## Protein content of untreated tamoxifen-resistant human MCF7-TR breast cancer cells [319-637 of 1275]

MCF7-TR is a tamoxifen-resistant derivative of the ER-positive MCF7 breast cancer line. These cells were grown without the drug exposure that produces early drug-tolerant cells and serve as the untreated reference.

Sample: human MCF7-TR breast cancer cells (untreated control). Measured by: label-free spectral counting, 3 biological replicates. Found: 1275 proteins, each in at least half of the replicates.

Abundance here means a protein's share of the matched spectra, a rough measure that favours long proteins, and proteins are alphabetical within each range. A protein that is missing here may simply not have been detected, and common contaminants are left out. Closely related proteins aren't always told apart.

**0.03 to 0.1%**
Gene	Name
ABAT	4-aminobutyrate aminotransferase, mitochondrial
ABCE1	ATP-binding cassette sub-family E member 1
ABCF1	ATP-binding cassette sub-family F member 1
ACAT1	Acetyl-CoA acetyltransferase, mitochondrial
ACIN1	Apoptotic chromatin condensation inducer in the nucleus
ACTN2	Alpha-actinin-2
ACTR2	Actin-related protein 2
ACTR3	Actin-related protein 3
ADK	Adenosine kinase
AHCY	Adenosylhomocysteinase
AK2	Adenylate kinase 2, mitochondrial
AKAP1	A-kinase anchor protein 1, mitochondrial
ALDH18A1	Delta-1-pyrroline-5-carboxylate synthase
ALDH5A1	Succinate-semialdehyde dehydrogenase, mitochondrial
ANXA11	Annexin A11
ANXA3	Annexin A3
ANXA6	Annexin A6
APEX1	DNA repair nuclease/redox regulator APEX1
APMAP	Adipocyte plasma membrane-associated protein
ARCN1	Coatomer subunit delta
ARHGAP1	Rho GTPase-activating protein 1
ARPC1B	Actin-related protein 2/3 complex subunit 1B
ATAD3A	ATPase family AAA domain-containing protein 3A
ATP1A2	Sodium/potassium-transporting ATPase subunit alpha-2
ATP2A2	Sarcoplasmic/endoplasmic reticulum calcium ATPase 2
ATP5F1B	ATP synthase F(1) complex subunit beta, mitochondrial
ATP5MG	ATP synthase F(0) complex subunit g, mitochondrial
ATP5PB	ATP synthase peripheral stalk subunit b, mitochondrial
BAG6	Large proline-rich protein BAG6
BCAM	Basal cell adhesion molecule
BCAP31	B-cell receptor-associated protein 31
BCAS1	Breast carcinoma-amplified sequence 1
BCLAF1	Bcl-2-associated transcription factor 1
CAND1	Cullin-associated NEDD8-dissociated protein 1
CAPZA1	F-actin-capping protein subunit alpha-1
CAPZB	F-actin-capping protein subunit beta
CARHSP1	Calcium-regulated heat-stable protein 1
CAT	Catalase
CBR1	Carbonyl reductase [NADPH] 1
CBSL	Cystathionine beta-synthase-like protein
CBX5	Chromobox protein homolog 5
CCT2	T-complex protein 1 subunit beta
CCT3	T-complex protein 1 subunit gamma
CCT5	T-complex protein 1 subunit epsilon
CCT6A	T-complex protein 1 subunit zeta
CCT8	T-complex protein 1 subunit theta
CDC37	Hsp90 co-chaperone Cdc37
CDC5L	Cell division cycle 5-like protein
CDV3	Protein CDV3 homolog
CFDP1	Craniofacial development protein 1
CGN	Cingulin
CHCHD3	MICOS complex subunit MIC19
CHMP4B	Charged multivesicular body protein 4b
CISD1	CDGSH iron-sulfur domain-containing protein 1
CKAP5	Cytoskeleton-associated protein 5
CLIC1	Chloride intracellular channel protein 1
CLINT1	Clathrin interactor 1
CNDP2	Cytosolic non-specific dipeptidase
COA4	Cytochrome c oxidase assembly factor 4 homolog, mitochondrial
COPA	Coatomer subunit alpha
COPG1	Coatomer subunit gamma-1
CORO1C	Coronin-1C
COX17	Cytochrome c oxidase copper chaperone
COX4I1	Cytochrome c oxidase subunit 4 isoform 1, mitochondrial
COX5B	Cytochrome c oxidase subunit 5B, mitochondrial
CPNE3	Copine-3
CRABP2	Cellular retinoic acid-binding protein 2
CRIP2	Cysteine-rich protein 2
CSRP1	Cysteine and glycine-rich protein 1
CTNND1	Catenin delta-1
DCTN1	Dynactin subunit 1
DDAH2	Putative hydrolase DDAH2
DDX17	Probable ATP-dependent RNA helicase DDX17
DDX21	Nucleolar RNA helicase 2
DDX42	ATP-dependent RNA helicase DDX42
DECR1	2,4-dienoyl-CoA reductase [(3E)-enoyl-CoA-producing], mitochondrial
DEK	Protein DEK
DLD	Dihydrolipoyl dehydrogenase, mitochondrial
DLST	Dihydrolipoyllysine-residue succinyltransferase component of 2-oxoglutarate dehydrogenase complex, mitochondrial
DNAJC5	DnaJ homolog subfamily C member 5
DYNC1I2	Cytoplasmic dynein 1 intermediate chain 2
ECI1	Enoyl-CoA delta isomerase 1, mitochondrial
EDC4	Enhancer of mRNA-decapping protein 4
EEF1D	Elongation factor 1-delta
EIF2A	Eukaryotic translation initiation factor 2A
EIF3A	Eukaryotic translation initiation factor 3 subunit A
EIF3B	Eukaryotic translation initiation factor 3 subunit B
EIF3J	Eukaryotic translation initiation factor 3 subunit J
EIF4E	Eukaryotic translation initiation factor 4E
EPCAM	Epithelial cell adhesion molecule
ERMP1	Endoplasmic reticulum metallopeptidase 1
ETFA	Electron transfer flavoprotein subunit alpha, mitochondrial
EWSR1	RNA-binding protein EWS
FBP1	Fructose-1,6-bisphosphatase 1
FKBP3	Peptidyl-prolyl cis-trans isomerase FKBP3
FLYWCH2	FLYWCH family member 2
FUBP3	Far upstream element-binding protein 3
G3BP1	Ras GTPase-activating protein-binding protein 1
GAPVD1	GTPase-activating protein and VPS9 domain-containing protein 1
GARS1	Glycine--tRNA ligase
GART	Trifunctional purine biosynthetic protein adenosine-3
GATA3	Trans-acting T-cell-specific transcription factor GATA-3
GATD3	Glutamine amidotransferase-like class 1 domain-containing protein 3, mitochondrial
GDI1	Rab GDP dissociation inhibitor alpha
GDI2	Rab GDP dissociation inhibitor beta
GFPT1	Glutamine--fructose-6-phosphate aminotransferase [isomerizing] 1
GGCT	Gamma-glutamylcyclotransferase
GMPS	GMP synthase [glutamine-hydrolyzing]
GNPNAT1	Glucosamine 6-phosphate N-acetyltransferase
GOLGB1	Golgin subfamily B member 1
GSN	Gelsolin
GSS	Glutathione synthetase
GSTO1	Glutathione S-transferase omega-1
H2AC1	Histone H2A type 1-A
H3-3A	Histone H3.3
HADHB	Trifunctional enzyme subunit beta, mitochondrial
HDGFL2	Hepatoma-derived growth factor-related protein 2
HIGD2A	HIG1 domain family member 2A, mitochondrial
HK1	Hexokinase-1
HMGA1	High mobility group protein HMG-I/HMG-Y
HMGB2	High mobility group protein B2
HMGN1	Non-histone chromosomal protein HMG-14
HMGN2	Non-histone chromosomal protein HMG-17
HMGN3	High mobility group nucleosome-binding domain-containing protein 3
HNRNPA1L2	Heterogeneous nuclear ribonucleoprotein A1-like 2
HNRNPA3	Heterogeneous nuclear ribonucleoprotein A3
HNRNPU	Heterogeneous nuclear ribonucleoprotein U
HNRNPUL2	Heterogeneous nuclear ribonucleoprotein U-like protein 2
HSD17B10	3-hydroxyacyl-CoA dehydrogenase type-2
HSP90AA2P	Heat shock protein HSP 90-alpha A2
HSPA7	Putative heat shock 70 kDa protein 7
HSPB8	Heat shock protein beta-8
HUWE1	E3 ubiquitin-protein ligase HUWE1
IDH2	Isocitrate dehydrogenase [NADP], mitochondrial
ILF2	Interleukin enhancer-binding factor 2
ITGB1	Integrin beta-1
JPT2	Jupiter microtubule associated homolog 2
KHDRBS1	KH domain-containing, RNA-binding, signal transduction-associated protein 1
KLC1	Kinesin light chain 1
KTN1	Kinectin
LAMP1	Lysosome-associated membrane glycoprotein 1
LGALS3	Galectin-3
LIMA1	LIM domain and actin-binding protein 1
LMNB2	Lamin-B2
LRBA	Lipopolysaccharide-responsive and beige-like anchor protein
LRPPRC	Leucine-rich PPR motif-containing protein, mitochondrial
MAL2	Protein MAL2
MCM3	DNA replication licensing factor MCM3
METAP2	Methionine aminopeptidase 2
MTCH2	Mitochondrial carrier homolog 2
MYH10	Myosin-10
MYH14	Myosin-14
MYO6	Unconventional myosin-VI
NAA30	N-alpha-acetyltransferase 30
NCAM2	Neural cell adhesion molecule 2
NDRG1	Protein NDRG1
NHERF2	Na(+)/H(+) exchange regulatory cofactor NHE-RF2
NIBAN2	Protein Niban 2
NME1	Nucleoside diphosphate kinase A
NME2	Nucleoside diphosphate kinase B
NOMO1	BOS complex subunit NOMO1
NOP2	28S rRNA (cytosine(4447)-C(5))-methyltransferase
NOP58	Nucleolar protein 58
NPEPPS	Puromycin-sensitive aminopeptidase
NQO1	NAD(P)H dehydrogenase [quinone] 1
NSFL1C	NSFL1 cofactor p47
NUCB2	Nucleobindin-2
NUP214	Nuclear pore complex protein Nup214
PABPC1	Polyadenylate-binding protein 1
PABPN1	Polyadenylate-binding protein 2
PAICS	Bifunctional phosphoribosylaminoimidazole carboxylase/phosphoribosylaminoimidazole succinocarboxamide synthetase
PCBP3	Poly(rC)-binding protein 3
PCK2	Phosphoenolpyruvate carboxykinase [GTP], mitochondrial
PCMT1	Protein-L-isoaspartate(D-aspartate) O-methyltransferase
PCNP	PEST proteolytic signal-containing nuclear protein
PDAP1	28 kDa heat- and acid-stable phosphoprotein
PDLIM1	PDZ and LIM domain protein 1
PDS5A	Sister chromatid cohesion protein PDS5 homolog A
PDXDC1	Pyridoxal-dependent decarboxylase domain-containing protein 1
PEBP1	Phosphatidylethanolamine-binding protein 1
PFKP	ATP-dependent 6-phosphofructokinase, platelet type
PGAM5	Serine/threonine-protein phosphatase PGAM5, mitochondrial
PGM3	Phosphoacetylglucosamine mutase
PHB1	Prohibitin 1
PICALM	Phosphatidylinositol-binding clathrin assembly protein
PITRM1	Presequence protease, mitochondrial
PLIN3	Perilipin-3
PLS1	Plastin-1
PLS3	Plastin-3
PNN	Pinin
PNPO	Pyridoxine-5'-phosphate oxidase
PPA1	Inorganic pyrophosphatase
PPIA	Peptidyl-prolyl cis-trans isomerase A
PPP1R14B	Protein phosphatase 1 regulatory subunit 14B
PPP3CA	Protein phosphatase 3 catalytic subunit alpha
PRDX5	Peroxiredoxin-5, mitochondrial
PRDX6	Peroxiredoxin-6
PRKDC	DNA-dependent protein kinase catalytic subunit
PRRC1	Protein PRRC1
PSAP	Prosaposin
PSMA1	Proteasome subunit alpha type-1
PSMA6	Proteasome subunit alpha type-6
PSMC1	26S proteasome regulatory subunit 4
PSMC2	26S proteasome regulatory subunit 7
PSMD1	26S proteasome non-ATPase regulatory subunit 1
PSMD10	26S proteasome non-ATPase regulatory subunit 10
PSMD11	26S proteasome non-ATPase regulatory subunit 11
PSMD2	26S proteasome non-ATPase regulatory subunit 2
PSME2	Proteasome activator complex subunit 2
PTBP3	Polypyrimidine tract-binding protein 3
PUF60	Poly(U)-binding-splicing factor PUF60
PYM1	Partner of Y14 and mago
QPRT	Nicotinate-nucleotide pyrophosphorylase [carboxylating]
RAB1A	Ras-related protein Rab-1A
RAB1B	Ras-related protein Rab-1B
RAB5A	Ras-related protein Rab-5A
RAB5B	Ras-related protein Rab-5B
RAB5C	Ras-related protein Rab-5C
RANBP1	Ran-specific GTPase-activating protein
RBM14	RNA-binding protein 14
RBM4	RNA-binding protein 4
RCC2	Protein RCC2
RDH11	Retinol dehydrogenase 11
RNH1	Ribonuclease inhibitor
RPL12	Large ribosomal subunit protein uL11
RPL13A	Large ribosomal subunit protein uL13
RPL18	Large ribosomal subunit protein eL18
RPL18A	Large ribosomal subunit protein eL20
RPL19	Large ribosomal subunit protein eL19
RPL22	Large ribosomal subunit protein eL22
RPL23	Large ribosomal subunit protein uL14
RPL23A	Large ribosomal subunit protein uL23
RPL27	Large ribosomal subunit protein eL27
RPL29	Large ribosomal subunit protein eL29
RPL3	Large ribosomal subunit protein uL3
RPL35	Large ribosomal subunit protein uL29
RPL35A	Large ribosomal subunit protein eL33
RPL38	Large ribosomal subunit protein eL38
RPLP0	Large ribosomal subunit protein uL10
RPS10	Small ribosomal subunit protein eS10
RPS14	Small ribosomal subunit protein uS11
RPS18	Small ribosomal subunit protein uS13
RPS2	Small ribosomal subunit protein uS5
RPS21	Small ribosomal subunit protein eS21
RPS23	Small ribosomal subunit protein uS12
RPS28	Small ribosomal subunit protein eS28
RPS6	Small ribosomal subunit protein eS6
RPS7	Small ribosomal subunit protein eS7
RRM1	Ribonucleoside-diphosphate reductase large subunit
RTN3	Reticulon-3
RUVBL1	RuvB-like 1
RUVBL2	RuvB-like 2
S100A13	Protein S100-A13
S100P	Protein S100-P
SAFB	Scaffold attachment factor B1
SCAMP1	Secretory carrier-associated membrane protein 1
SCAMP3	Secretory carrier-associated membrane protein 3
SEC24D	Protein transport protein Sec24D
SERPINH1	Serpin H1
SF3B4	Splicing factor 3B subunit 4
SFPQ	Splicing factor, proline- and glutamine-rich
SFXN1	Sideroflexin-1
SKP1	S-phase kinase-associated protein 1
SLC1A5	Neutral amino acid transporter B(0)
SLC25A24	Mitochondrial adenyl nucleotide antiporter SLC25A24
SLC25A6	ADP/ATP translocase 3
SLIRP	SRA stem-loop-interacting RNA-binding protein, mitochondrial
SLK	STE20-like serine/threonine-protein kinase
SND1	Staphylococcal nuclease domain-containing protein 1
SNRPA1	U2 small nuclear ribonucleoprotein A'
SNU13	NHP2-like protein 1
SON	Protein SON
SPCS2	Signal peptidase complex subunit 2
SPTAN1	Spectrin alpha chain, non-erythrocytic 1
SRP14	Signal recognition particle 14 kDa protein
SRP72	Signal recognition particle subunit SRP72
SRSF3	Serine/arginine-rich splicing factor 3
SRSF7	Serine/arginine-rich splicing factor 7
SRSF9	Serine/arginine-rich splicing factor 9
SSB	Lupus La protein
SSRP1	FACT complex subunit SSRP1
ST13	Hsc70-interacting protein
STARD10	START domain-containing protein 10
STOML2	Stomatin-like protein 2, mitochondrial
STRAP	Serine-threonine kinase receptor-associated protein
STUB1	E3 ubiquitin-protein ligase CHIP
SUCLG1	Succinate--CoA ligase [ADP/GDP-forming] subunit alpha, mitochondrial
SUMO2	Small ubiquitin-related modifier 2
TAF15	TATA-binding protein-associated factor 2N
TALDO1	Transaldolase
TARS1	Threonine--tRNA ligase 1, cytoplasmic
TBCB	Tubulin-folding cofactor B
TFF1	Trefoil factor 1
TFRC	Transferrin receptor protein 1
TMCO1	Calcium load-activated calcium channel
TMEM165	Putative divalent cation/proton antiporter TMEM165
TMEM205	Transmembrane protein 205
TMOD3	Tropomodulin-3
TMSB4X	Thymosin beta-4
TOP2B	DNA topoisomerase 2-beta
TOR1AIP1	Torsin-1A-interacting protein 1
TPD52	Tumor protein D52
TPD52L2	Tumor protein D54
TPM1	Tropomyosin alpha-1 chain
TPM2	Tropomyosin beta chain
TRIM25	E3 ubiquitin/ISG15 ligase TRIM25
TXN	Thioredoxin
UBAP2L	Ubiquitin-associated protein 2-like
UBE2N	Ubiquitin-conjugating enzyme E2 N
UPF1	Regulator of nonsense transcripts 1
UQCRC2	Cytochrome b-c1 complex subunit 2, mitochondrial
USP14	Ubiquitin carboxyl-terminal hydrolase 14
USP8	Ubiquitin carboxyl-terminal hydrolase 8
VAPA	Vesicle-associated membrane protein-associated protein A
VARS1	Valine--tRNA ligase
VASP	Vasodilator-stimulated phosphoprotein
VDAC3	Non-selective voltage-gated ion channel VDAC3
YBX2	Y-box-binding protein 2
YWHAE	14-3-3 protein epsilon